== Proteins of the albumin fraction of Erythrina edulis seeds (rows 1–327 of 982) ==

Erythrina edulis is an Andean legume tree whose large seeds are eaten as a food. Albumins are the water-soluble seed proteins, as opposed to the salt-soluble globulins that make up most legume storage protein. The fraction was run briefly into an SDS-PAGE gel, digested with trypsin in the gel and identified by LC-MS/MS. Because few Erythrina sequences are available, peptides were matched against proteins of related legumes such as soybean, common bean and cowpea.

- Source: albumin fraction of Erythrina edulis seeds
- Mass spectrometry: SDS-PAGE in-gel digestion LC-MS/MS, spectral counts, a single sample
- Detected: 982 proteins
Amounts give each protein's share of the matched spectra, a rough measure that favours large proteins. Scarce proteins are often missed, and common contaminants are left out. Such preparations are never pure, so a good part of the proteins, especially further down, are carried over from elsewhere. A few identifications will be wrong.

Trypsin inhibitor DE-3 (P81366) from Erythrina edulis: 4.5%; Trypsin inhibitor 1B (P81365) from Erythrina edulis: 3.9%; Chymotrypsin inhibitor ECI (P34952) from Erythrina edulis: 1.9%; Annexin (CR513_24099) from Mucuna pruriens: 0.7%; Kunitz chymotrypsin inhibitor x (Q43721) from Psophocarpus tetragonolobus: 0.65%; Fructose-bisphosphate aldolase (KK1_042361) from Cajanus cajan: 0.63%; Uncharacterized protein (LOC100777767) from Glycine max: 0.62%; Heat shock cognate 70 kDa protein isoform A (D0Y65_051757) from Glycine soja: 0.62%; Uncharacterized protein (LOC100798307) from Glycine max: 0.62%; Heat shock cognate 70 kDa protein (HSP70) from Mucuna pruriens: 0.62%; Heat shock cognate 70 kDa protein isoform A (D0Y65_007421) from Glycine soja: 0.62%; Heat shock cognate 70 kDa protein (KK1_021817) from Cajanus cajan: 0.58%; Fructose-bisphosphate aldolase (DEO72_LG7g2134) from Vigna unguiculata: 0.58%; Annexin (KK1_015200) from Cajanus cajan: 0.57%; Tr-type G domain-containing protein (PHAVU_005G058100g) from Phaseolus vulgaris: 0.53%; Annexin (DEO72_LG3g74) from Vigna unguiculata: 0.51%.
Elongation factor 2 (D0Y65_042054) from Glycine soja: 0.48%; Tr-type G domain-containing protein (LOC100804251) from Glycine max: 0.48%; Tr-type G domain-containing protein (LOC100788357) from Glycine max: 0.48%; Elongation factor 2 isoform A (D0Y65_020798) from Glycine soja: 0.48%; Superoxide dismutase (KK1_023133) from Cajanus cajan: 0.44%; Beta-conglycinin beta subunit 1 (CG-4) from Glycine max: 0.34%; Beta-conglycinin beta subunit (CG-beta-1) from Glycine max: 0.34%; Cupin type-1 domain-containing protein (C6T9L1) from Glycine max: 0.34%; Fructose-bisphosphate aldolase (LOC100815070) from Glycine max: 0.3%; Fructose-bisphosphate aldolase (C6TJM1) from Glycine max: 0.3%; Fructose-bisphosphate aldolase (D0Y65_036762) from Glycine soja: 0.3%; Fructose-bisphosphate aldolase (GLYMA_10G066700) from Glycine max: 0.3%; Fructose-bisphosphate aldolase (D0Y65_026211) from Glycine soja: 0.3%; Sucrose-binding protein (HKW66_Vig0250260) from Phaseolus angularis: 0.29%; Cupin type-1 domain-containing protein (Vigan.08G233600) from Vigna angularis: 0.29%; Annexin (CR513_24100) from Mucuna pruriens: 0.29%.
Triosephosphate isomerase, cytosolic (D0Y65_032558) from Glycine soja: 0.27%; Triosephosphate isomerase, cytosolic (D0Y65_039891) from Glycine soja: 0.27%; Protein disulfide-isomerase (D0Y65_014409) from Glycine soja: 0.27%; Protein disulfide-isomerase (LOC100788687) from Glycine max: 0.27%; Triosephosphate isomerase (Q38IW8) from Glycine max: 0.27%; Triosephosphate isomerase (C6TKJ5) from Glycine max: 0.27%; Triose-phosphate isomerase (GLYMA_15G038100) from Glycine max: 0.27%; Bet v I type allergen (DEO72_LG2g343) from Vigna unguiculata: 0.25%; Pathogenesis-related protein 2-like (LOC106768207) from Vigna radiata: 0.25%; Bet v I/Major latex protein domain-containing protein (Vigan.01G153900) from Vigna angularis: 0.25%; Cowpea pathogenesis-related protein 3 (CpPR3) (Q9SXX8) from Vigna unguiculata: 0.25%; Bet v I type allergen (DEO72_LG2g344) from Vigna unguiculata: 0.25%; Pathogenesis-related protein 2-like (LOC106773674) from Vigna radiata: 0.25%; Pathogenesis-related protein (HKW66_Vig0038770) from Phaseolus angularis: 0.25%; Pathogenesis-related protein 2-like (LOC106773664) from Vigna radiata: 0.25%; Pathogenesis-related protein 2 (LOC106768463) from Vigna radiata: 0.25%.
Pathogen-related protein (papr2) from Phaseolus angularis: 0.25%; Pathogenesis-related protein 2 (LOC106773636) from Vigna radiata: 0.25%; Bet v I type allergen (DEO72_LG2g342) from Vigna unguiculata: 0.25%; Bet v I/Major latex protein domain-containing protein (LR48_Vigan10g011100) from Phaseolus angularis: 0.25%; Bet v I type allergen (DEO72_LG2g2278) from Vigna unguiculata: 0.25%; Pathogenesis-related protein 2-like (LOC106768464) from Vigna radiata: 0.25%; Intracellular pathogenesis related protein (Ypr10) from Phaseolus vulgaris: 0.25%; Pathogenesis-related protein 2-like (LOC106768462) from Vigna radiata: 0.25%; Pathogenesis-related protein 2-like (LOC106773581) from Vigna radiata: 0.25%; Pathogenesis-related protein (HKW66_Vig0020910) from Phaseolus angularis: 0.25%; Pathogenesis-related protein 2-like (LOC106773613) from Vigna radiata: 0.25%; Elongation factor 1-alpha (KK1_007408) from Cajanus cajan: 0.25%; Elongation factor 1-alpha (HKW66_Vig0191960) from Phaseolus angularis: 0.25%; Elongation factor 1-alpha (DEO72_LG5g1664) from Vigna unguiculata: 0.25%; Elongation factor 1-alpha (Vigan.11G088500) from Vigna angularis: 0.25%; Elongation factor 1-alpha (LR48_Vigan02g190800) from Phaseolus angularis: 0.25%.
Elongation factor 1-alpha (D0Y65_050546) from Glycine soja: 0.25%; Elongation factor 1-alpha (glysoja_032479) from Glycine soja: 0.25%; Elongation factor 1-alpha (LOC106771027) from Vigna radiata: 0.25%; Elongation factor 1-alpha (PHAVU_004G060000g) from Phaseolus vulgaris: 0.25%; Bet v I type allergen (DEO72_LG2g340) from Vigna unguiculata: 0.25%; Elongation factor 1-alpha (D0Y65_042914) from Glycine soja: 0.25%; Elongation factor 1-alpha (KK1_017875) from Cajanus cajan: 0.25%; Elongation factor 1-alpha (HKW66_Vig0149150) from Phaseolus angularis: 0.25%; Elongation factor 1-alpha (D0Y65_012014) from Glycine soja: 0.25%; Elongation factor 1-alpha (KK1_036090) from Cajanus cajan: 0.25%; Pathogenesis-related protein (HKW66_Vig0006140) from Phaseolus angularis: 0.25%; Pathogenesis-related protein (HKW66_Vig0020930) from Phaseolus angularis: 0.25%; Elongation factor 1-alpha (KK1_033450) from Cajanus cajan: 0.25%; Bet v I type allergen (DEO72_LG2g2276) from Vigna unguiculata: 0.25%; Elongation factor 1-alpha (DEO72_LG9g2991) from Vigna unguiculata: 0.25%; Malate dehydrogenase (D0Y65_002584) from Glycine soja: 0.22%.
Malate dehydrogenase (GLYMA_02G005500) from Glycine max: 0.22%; Glyceraldehyde-3-phosphate dehydrogenase (Vigan.02G218400) from Vigna angularis: 0.22%; Isocitrate dehydrogenase (D0Y65_039391) from Glycine soja: 0.22%; Stress-induced protein SAM22 (KK1_044179) from Cajanus cajan: 0.2%; Annexin (LOC106761518) from Vigna radiata: 0.2%; Glyceraldehyde-3-phosphate dehydrogenase (HKW66_Vig0061160) from Phaseolus angularis: 0.2%; Glyceraldehyde-3-phosphate dehydrogenase (LOC106756453) from Vigna radiata: 0.2%; Glyceraldehyde-3-phosphate dehydrogenase (Vigan.04G426000) from Vigna angularis: 0.2%; Aminopeptidase (KK1_040231) from Cajanus cajan: 0.19%; Seed protein ws-3 (Q7M1H6) from Psophocarpus tetragonolobus: 0.19%; Proteasome subunit alpha type (LOC100820387) from Glycine max: 0.19%; Proteasome subunit alpha type (D0Y65_011609) from Glycine soja: 0.19%; Aminopeptidase (APM1) from Mucuna pruriens: 0.19%; Beta-conglycinin, beta chain (KK1_029331) from Cajanus cajan: 0.19%; Proteasome alpha-type subunits domain-containing protein (C6TMD6) from Glycine max: 0.19%; Ig-like domain-containing protein (LOC100813658) from Glycine max: 0.19%.
phosphoglycerate mutase (2,3-diphosphoglycerate-independent) (KK1_036212) from Cajanus cajan: 0.19%; Heat shock 70 kDa protein 14 (D0Y65_032790) from Glycine soja: 0.19%; ATP-dependent RNA helicase (D0Y65_023369) from Glycine soja: 0.18%; Annexin (LOC100794511) from Glycine max: 0.18%; Annexin (LOC100782110) from Glycine max: 0.18%; Annexin (D0Y65_031234) from Glycine soja: 0.18%; RNA helicase (C6TI26) from Glycine max: 0.18%; RNA helicase (LOC106774041) from Vigna radiata: 0.18%; RNA helicase (PHAVU_010G136300g) from Phaseolus vulgaris: 0.18%; ATP-dependent RNA helicase (C6T8X3) from Glycine max: 0.18%; ATP-dependent RNA helicase (LOC106768812) from Vigna radiata: 0.18%; ATP-dependent RNA helicase (PHAVU_009G230600g) from Phaseolus vulgaris: 0.18%; RNA helicase (LOC100817948) from Glycine max: 0.18%; ATP-dependent RNA helicase (DEO72_LG8g238) from Vigna unguiculata: 0.18%; RNA helicase (D0Y65_020988) from Glycine soja: 0.18%; RNA helicase (D0Y65_016515) from Glycine soja: 0.18%.
RNA helicase (KK1_018213) from Cajanus cajan: 0.18%; ATP-dependent RNA helicase (LOC100788218) from Glycine max: 0.18%; RNA helicase (HKW66_Vig0167340) from Phaseolus angularis: 0.18%; ATP-dependent RNA helicase (PHAVU_003G134800g) from Phaseolus vulgaris: 0.18%; Vesicle-fusing ATPase (Vigan.02G238000) from Vigna angularis: 0.18%; Annexin (D0Y65_041872) from Glycine soja: 0.18%; Transitional endoplasmic reticulum ATPase (DEO72_LG11g1532) from Vigna unguiculata: 0.18%; Cell division cycle protein 48-like protein (CDC48) from Mucuna pruriens: 0.18%; Cell division cycle protein (HKW66_Vig0083270) from Phaseolus angularis: 0.18%; Triosephosphate isomerase, chloroplastic (C6TK22) from Glycine max: 0.18%; Triosephosphate isomerase, chloroplastic (LOC100819824) from Glycine max: 0.18%; Triosephosphate isomerase, chloroplastic isoform B (D0Y65_051888) from Glycine soja: 0.18%; Cell division cycle protein 48 homolog (LOC106759635) from Vigna radiata: 0.18%; Annexin (C6TM48) from Glycine max: 0.17%; Annexin (ANNEXIN) from Glycine max: 0.17%; Annexin (D0Y65_036142) from Glycine soja: 0.17%.
Sucrose-binding protein (glysoja_028237) from Glycine soja: 0.16%; Sucrose-binding protein isoform A (D0Y65_003934) from Glycine soja: 0.16%; Sucrose binding protein homolog S-64 (SBP) from Glycine max: 0.16%; Sucrose-binding protein 2 (SBP2) from Glycine max: 0.16%; Glucose-1-phosphate adenylyltransferase (AGPS1) from Mucuna pruriens: 0.16%; Isocitrate dehydrogenase (KK1_029958) from Cajanus cajan: 0.16%; Putative rubisco subunit binding-protein alpha subunit (G3E7M5) from Glycine max: 0.16%; RuBisCO large subunit-binding protein subunit alpha, chloroplastic isoform C (D0Y65_030247) from Glycine soja: 0.16%; Protein disulfide-isomerase (KK1_003181) from Cajanus cajan: 0.16%; Cupin type-1 domain-containing protein (GLYMA_02G145700) from Glycine max: 0.16%; Kunitz-type chymotrypsin inhibitor (KI) from Rhynchosia sublobata: 0.15%; Beta-conglycinin, beta chain (CG-4) from Mucuna pruriens: 0.15%; transketolase (LOC100818028) from Glycine max: 0.15%; transketolase (D0Y65_005899) from Glycine soja: 0.15%; transketolase (glysoja_030986) from Glycine soja: 0.15%; formate--tetrahydrofolate ligase (DEO72_LG9g723) from Vigna unguiculata: 0.13%.
Malate dehydrogenase (Mdh1) from Glycine max: 0.13%; ATP citrate synthase (LOC106754137) from Vigna radiata: 0.13%; 14-3-3-like protein B (D0Y65_014208) from Glycine soja: 0.13%; 14-3-3 domain-containing protein (GLYMA_06G094400) from Glycine max: 0.13%; ATP citrate synthase (KK1_038198) from Cajanus cajan: 0.13%; ATP citrate synthase (DEO72_LG1g1102) from Vigna unguiculata: 0.13%; formate--tetrahydrofolate ligase (Vigan.08G007400) from Vigna angularis: 0.13%; ATP citrate synthase (D0Y65_044757) from Glycine soja: 0.13%; ATP citrate synthase (Vigan.05G118800) from Vigna angularis: 0.13%; STI1 domain-containing protein (LOC100816776) from Glycine max: 0.13%; Hsp70-Hsp90 organizing protein 1 isoform A (D0Y65_028826) from Glycine soja: 0.13%; Malate dehydrogenase (D0Y65_015512) from Glycine soja: 0.13%; ATP citrate synthase (D0Y65_023075) from Glycine soja: 0.13%; Malate dehydrogenase (GLYMA_06G231500) from Glycine max: 0.13%; monodehydroascorbate reductase (NADH) (GLYMA_10G067500) from Glycine max: 0.13%; formate--tetrahydrofolate ligase (LOC106772396) from Vigna radiata: 0.13%.
formate--tetrahydrofolate ligase (HKW66_Vig0199610) from Phaseolus angularis: 0.13%; ATP citrate synthase (D0Y65_018823) from Glycine soja: 0.13%; Malate dehydrogenase (D0Y65_034534) from Glycine soja: 0.13%; ATP citrate synthase (D0Y65_040873) from Glycine soja: 0.13%; monodehydroascorbate reductase (NADH) (D0Y65_026220) from Glycine soja: 0.13%; Heat shock 70 kDa protein, mitochondrial (Q01899) from Phaseolus vulgaris: 0.13%; monodehydroascorbate reductase (NADH) (C6T9X5) from Glycine max: 0.13%; RuBisCO large subunit-binding protein subunit beta, chloroplastic (D0Y65_020853) from Glycine soja: 0.12%; Small ribosomal subunit protein uS2 (Vigan.09G189000) from Vigna angularis: 0.12%; Small ribosomal subunit protein uS2 (D0Y65_042369) from Glycine soja: 0.12%; Small ribosomal subunit protein uS2 (O22518) from Glycine max: 0.12%; Small ribosomal subunit protein uS2 (KK1_000577) from Cajanus cajan: 0.12%; Small ribosomal subunit protein uS2 (HKW66_Vig0168530) from Phaseolus angularis: 0.12%; Small ribosomal subunit protein uS2 (PHAVU_010G125100g) from Phaseolus vulgaris: 0.12%; Small ribosomal subunit protein uS2 (Vigan.09G189100) from Vigna angularis: 0.12%; Small ribosomal subunit protein uS2 (LOC100805318) from Glycine max: 0.12%.
RuBisCO large subunit-binding protein subunit beta, chloroplastic (LOC100819369) from Glycine max: 0.12%; Small ribosomal subunit protein uS2 (D0Y65_016872) from Glycine soja: 0.12%; Small ribosomal subunit protein uS2 (RAP40) from Mucuna pruriens: 0.12%; Small ribosomal subunit protein uS2 (LOC106772900) from Vigna radiata: 0.12%; Small ribosomal subunit protein uS2 (LOC106772956) from Vigna radiata: 0.12%; Small ribosomal subunit protein uS2 (DEO72_LG8g358) from Vigna unguiculata: 0.12%; Small ribosomal subunit protein uS2 (LOC548014) from Glycine max: 0.12%; Small ribosomal subunit protein uS2 (GLYMA_07G043800) from Glycine max: 0.12%; Small ribosomal subunit protein uS2 (HKW66_Vig0168520) from Phaseolus angularis: 0.12%; CCT-theta (CCT8) from Mucuna pruriens: 0.12%; RuBisCO large subunit-binding protein subunit beta, chloroplastic (LOC100777674) from Glycine max: 0.12%; RuBisCO large subunit-binding protein subunit beta, chloroplastic (glysoja_049054) from Glycine soja: 0.12%; RuBisCO large subunit-binding protein subunit beta, chloroplastic (D0Y65_041990) from Glycine soja: 0.12%; L-ascorbate peroxidase (D0Y65_029960) from Glycine soja: 0.12%; L-ascorbate peroxidase (apx1) from Glycine max: 0.12%; CCT-theta (LOC100793494) from Glycine max: 0.12%.
CCT-theta (D0Y65_003219) from Glycine soja: 0.12%; CCT-theta (LOC100819739) from Glycine max: 0.12%; CCT-theta (D0Y65_043795) from Glycine soja: 0.12%; CCT-theta (KK1_016895) from Cajanus cajan: 0.12%; Aldehyde dehydrogenase domain-containing protein (ALDH2B8) from Glycine max: 0.11%; Aldehyde dehydrogenase family 2 member B7, mitochondrial (D0Y65_000312) from Glycine soja: 0.11%; Aldehyde dehydrogenase domain-containing protein (PHAVU_002G072100g) from Phaseolus vulgaris: 0.11%; Aldehyde dehydrogenase domain-containing protein (ALDH2B1) from Glycine max: 0.11%; Aldehyde dehydrogenase domain-containing protein (ALDH2B2) from Glycine max: 0.11%; Aldehyde dehydrogenase family 2 member B4, mitochondrial (D0Y65_048394) from Glycine soja: 0.11%; Aldehyde dehydrogenase family 2 member B7, mitochondrial isoform A (D0Y65_002851) from Glycine soja: 0.11%; 6-phosphogluconate dehydrogenase, decarboxylating (D0Y65_049778) from Glycine soja: 0.11%; 6-phosphogluconate dehydrogenase, decarboxylating (HKW66_Vig0108550) from Phaseolus angularis: 0.11%; 6-phosphogluconate dehydrogenase, decarboxylating (D0Y65_021595) from Glycine soja: 0.11%; 6-phosphogluconate dehydrogenase, decarboxylating (LOC106759384) from Vigna radiata: 0.11%; 6-phosphogluconate dehydrogenase, decarboxylating (Vigan.04G029500) from Vigna angularis: 0.11%.
6-phosphogluconate dehydrogenase, decarboxylating (gnd) from Glycine max: 0.11%; 6-phosphogluconate dehydrogenase, decarboxylating (LOC100796103) from Glycine max: 0.11%; 6-phosphogluconate dehydrogenase, decarboxylating (DEO72_LG10g4019) from Vigna unguiculata: 0.11%; Pathogen-related protein (L7VFK2) from Phaseolus angularis: 0.1%; UDP-glucose 6-dehydrogenase (DEO72_LG10g3880) from Vigna unguiculata: 0.1%; UDP-glucose 6-dehydrogenase (PHAVU_008G034900g) from Phaseolus vulgaris: 0.1%; UDP-glucose 6-dehydrogenase (D0Y65_049666) from Glycine soja: 0.1%; UDP-glucose 6-dehydrogenase (LOC106759369) from Vigna radiata: 0.1%; UDP-glucose 6-dehydrogenase (D0Y65_021484) from Glycine soja: 0.1%; UDP-glucose 6-dehydrogenase (LOC100803962) from Glycine max: 0.1%; Alpha-1,4 glucan phosphorylase (LOC100800659) from Glycine max: 0.1%; Elongation factor 1-beta (DEO72_LG11g1323) from Vigna unguiculata: 0.1%; Elongation factor 1 beta (VuEF1b) from Vigna unguiculata: 0.1%; UDP-glucose 6-dehydrogenase (C6TCW9) from Glycine max: 0.1%; aminobutyraldehyde dehydrogenase (KK1_039741) from Cajanus cajan: 0.1%; Proteasome subunit beta (LR48_Vigan04g207900) from Phaseolus angularis: 0.09%.
Fructose-bisphosphate aldolase (LOC100818383) from Glycine max: 0.09%; Fructose-bisphosphate aldolase (GLYMA_12G037400) from Glycine max: 0.09%; Fructose-bisphosphate aldolase (Vigan.06G228800) from Vigna angularis: 0.09%; Fructose-bisphosphate aldolase (D0Y65_033286) from Glycine soja: 0.09%; Fructose-bisphosphate aldolase (D0Y65_029612) from Glycine soja: 0.09%; Fructose-bisphosphate aldolase (LOC106780539) from Vigna radiata: 0.09%; Proteasome subunit beta (D0Y65_014055) from Glycine soja: 0.09%; Proteasome subunit beta (LOC100793551) from Glycine max: 0.09%; Leucine aminopeptidase 1 isoform A (D0Y65_050806) from Glycine soja: 0.09%; Proteasome subunit beta (GLYMA_06G078500) from Glycine max: 0.09%; Proteasome subunit beta (DEO72_LG11g3148) from Vigna unguiculata: 0.09%; Proteasome subunit beta (Vigan.02G093100) from Vigna angularis: 0.09%; Proteasome subunit beta (LOC106759900) from Vigna radiata: 0.09%; proteasome endopeptidase complex (HKW66_Vig0099620) from Phaseolus angularis: 0.09%; Fructose-bisphosphate aldolase (HKW66_Vig0138150) from Phaseolus angularis: 0.09%; Proteasome subunit beta (C6SVE5) from Glycine max: 0.09%.
Proteasome subunit beta (KK1_009363) from Cajanus cajan: 0.09%; Aldose reductase isoform B (D0Y65_049138) from Glycine soja: 0.09%; NADP-dependent oxidoreductase domain-containing protein (LOC100816064) from Glycine max: 0.09%; Proteasome subunit alpha type (D0Y65_049120) from Glycine soja: 0.09%; Proteasome subunit alpha type (KK1_018206) from Cajanus cajan: 0.09%; Proteasome alpha-type subunits domain-containing protein (LOC100786457) from Glycine max: 0.09%; 40S ribosomal protein S3-3 (RPS3C) from Mucuna pruriens: 0.09%; Malic enzyme (LOC106766850) from Vigna radiata: 0.09%; Cytosol aminopeptidase domain-containing protein (LOC100808230) from Glycine max: 0.09%; Proteasome subunit beta (D0Y65_009082) from Glycine soja: 0.09%; Fructose-bisphosphate aldolase (DEO72_LG3g3182) from Vigna unguiculata: 0.09%; ATP synthase subunit beta (D0Y65_053905) from Glycine soja: 0.09%; Delta-1-pyrroline-5-carboxylate dehydrogenase 12A1, mitochondrial (ALDH12A1) from Mucuna pruriens: 0.09%; ATP synthase subunit beta (ATPB) from Mucuna pruriens: 0.09%; UDP-arabinopyranose mutase (LOC100788017) from Glycine max: 0.09%; UDP-arabinopyranose mutase (D0Y65_000635) from Glycine soja: 0.09%.
ATP synthase subunit beta (LOC106772349) from Vigna radiata: 0.09%; ATP synthase subunit beta (LOC100797948) from Glycine max: 0.09%; ATP synthase subunit beta (Vigan.08G039100) from Vigna angularis: 0.09%; ATP synthase subunit beta (LOC100789705) from Glycine max: 0.09%; ATP synthase subunit beta (PHAVU_007G034800g) from Phaseolus vulgaris: 0.09%; ATP synthase subunit beta (HKW66_Vig0197010) from Phaseolus angularis: 0.09%; ATP synthase subunit beta (D0Y65_028236) from Glycine soja: 0.09%; ATP synthase subunit beta (DEO72_LG9g3584) from Vigna unguiculata: 0.09%; ATP synthase subunit beta (LR48_Vigan609s001100) from Phaseolus angularis: 0.09%; UDP-arabinopyranose mutase (C6TD94) from Glycine max: 0.09%; Enoyl-[acyl-carrier-protein] reductase (D0Y65_033187) from Glycine soja: 0.079%; Large subunit ribosomal protein L12e (DEO72_LG9g973) from Vigna unguiculata: 0.079%; 60S ribosomal protein L12 (GLYMA_11G146300) from Glycine max: 0.079%; Enoyl-[acyl-carrier-protein] reductase (D0Y65_029515) from Glycine soja: 0.079%; Enoyl-[acyl-carrier-protein] reductase (NADH) (LOC100785606) from Glycine max: 0.079%; Enoyl-[acyl-carrier-protein] reductase (NADH) (GLYMA_12G027300) from Glycine max: 0.079%.
Enoyl-[acyl-carrier-protein] reductase (HKW66_Vig0126040) from Phaseolus angularis: 0.079%; Enoyl-ACP reductase (LR48_Vigan07g182300) from Phaseolus angularis: 0.079%; Enoyl-ACP reductase (Vigan.03G134100) from Vigna angularis: 0.079%; Enoyl-ACP reductase (PHAVU_011G030400g) from Phaseolus vulgaris: 0.079%; Enoyl-[acyl-carrier-protein] reductase (glysoja_039144) from Glycine soja: 0.079%; 60S ribosomal protein L12 (PHAVU_011G079400g) from Phaseolus vulgaris: 0.079%; 60S ribosomal protein L12 (D0Y65_036652) from Glycine soja: 0.079%; 60S ribosomal protein L12 (D0Y65_026076) from Glycine soja: 0.079%; 14-3-3-like protein (HKW66_Vig0219560) from Phaseolus angularis: 0.079%; Ribosomal protein L11 C-terminal domain-containing protein (Vigan.08G276100) from Vigna angularis: 0.079%; 60S ribosomal protein L12 (C6T5N1) from Glycine max: 0.079%; Ribosomal protein L11 C-terminal domain-containing protein (Vigan.06G183800) from Vigna angularis: 0.079%; 60S ribosomal protein L12 (RPL12) from Mucuna pruriens: 0.079%; 60S ribosomal protein L12 (LOC106754699) from Vigna radiata: 0.079%; Enoyl-[acyl-carrier-protein] reductase (MOD1) from Mucuna pruriens: 0.079%; Tyrosine 3-monooxygenase/tryptophan 5-monooxygenase activation protein (DEO72_LG10g974) from Vigna unguiculata: 0.079%.
14-3-3 domain-containing protein (PHAVU_005G095500g) from Phaseolus vulgaris: 0.079%; 14-3-3 domain-containing protein (Vigan.07G105300) from Vigna angularis: 0.079%; 14-3-3-like protein D (KK1_024669) from Cajanus cajan: 0.079%; 14-3-3 domain-containing protein (LR48_Vigan05g138700) from Phaseolus angularis: 0.079%; 14-3-3-like protein D (LOC106778588) from Vigna radiata: 0.079%; Enoyl reductase (DEO72_LG3g3298) from Vigna unguiculata: 0.079%; Vacuolar-sorting receptor (HKW66_Vig0114260) from Phaseolus angularis: 0.079%; Enoyl-ACP reductase (C6TIV7) from Glycine max: 0.079%; Proteasome subunit alpha type (D0Y65_001082) from Glycine soja: 0.079%; 60S ribosomal protein L12 (D0Y65_030277) from Glycine soja: 0.079%; Ribosomal protein L11 C-terminal domain-containing protein (LR48_Vigan115s000600) from Phaseolus angularis: 0.079%; 60S ribosomal protein L12 (LOC106761209) from Vigna radiata: 0.079%; 60S ribosomal protein L12 (LOC100811654) from Glycine max: 0.079%; 60S ribosomal protein L12-1 (RPL12A) from Mucuna pruriens: 0.079%; 60S ribosomal protein L12 (LOC100789561) from Glycine max: 0.079%; 60S ribosomal protein (HKW66_Vig0141840) from Phaseolus angularis: 0.079%.
60S ribosomal protein L12 (PHAVU_007G220300g) from Phaseolus vulgaris: 0.079%; 60S ribosomal protein L12 (LOC100792317) from Glycine max: 0.079%; 2-methylene-furan-3-one reductase (EO) from Mucuna pruriens: 0.079%; 17.9 kDa class II heat shock protein (D0Y65_046683) from Glycine soja: 0.079%; SHSP domain-containing protein (LOC100813727) from Glycine max: 0.079%; Proteasome subunit alpha type (LOC100527630) from Glycine max: 0.079%; Proteasome subunit alpha type-2-A (D0Y65_006375) from Glycine soja: 0.079%; Enoyl-[acyl-carrier-protein] reductase (LOC106762957) from Vigna radiata: 0.079%; Proteasome subunit alpha type (glysoja_044053) from Glycine soja: 0.079%; Proteasome subunit alpha type (C6TKI4) from Glycine max: 0.079%; Proteasome subunit alpha type-2-A (PAB1) from Mucuna pruriens: 0.079%; Proteasome subunit alpha type (LOC100807110) from Glycine max: 0.079%; EGF-like calcium-binding domain-containing protein (Vigan.04G113500) from Vigna angularis: 0.079%; Vacuolar-sorting receptor 1 (LOC106759182) from Vigna radiata: 0.079%; Vacuolar sorting receptor (VmVSR) from Vigna mungo: 0.079%; Vacuolar-sorting receptor 2 (KK1_033771) from Cajanus cajan: 0.079%.
Protease-associated PA (DEO72_LG10g3354) from Vigna unguiculata: 0.079%; 60S ribosomal protein L12 (D0Y65_033650) from Glycine soja: 0.079%; NAD(P)H-dependent 6'-deoxychalcone synthase (D0Y65_049857) from Glycine soja: 0.079%; Chalcone reductase (CHR5) from Glycine max: 0.079%; Enoyl-[acyl-carrier-protein] reductase (NADH) (KK1_022018) from Cajanus cajan: 0.079%; 14-3-3 protein-like protein (T2DMV9) from Phaseolus vulgaris: 0.079%; Large subunit ribosomal protein L12e (DEO72_LG3g2735) from Vigna unguiculata: 0.079%.

Kunitz-type trypsin and chymotrypsin inhibitors, including entries originally described from Erythrina, rank highest, followed by annexins, glycolytic enzymes such as fructose-bisphosphate aldolase and triosephosphate isomerase, HSP70 and elongation factor 2. Bet v 1-type pathogenesis-related proteins and some beta-conglycinin, a globulin, are also found. Most names come from soybean, cowpea or bean homologues, and several closely related entries often share the same peptides and therefore show identical values. Values are each protein's share of all spectra, not absolute amounts.